Daphnia magna Citrate hydro-lyase (APZ42_025174)

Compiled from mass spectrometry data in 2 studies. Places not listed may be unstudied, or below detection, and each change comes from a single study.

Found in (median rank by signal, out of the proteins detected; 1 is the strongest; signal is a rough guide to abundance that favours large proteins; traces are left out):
- gut  rank 590 of 5000 (1 study)
- whole organism  rank 450 of 2300 (1 study)
- whole body  rank 700 of 4400 (1 study)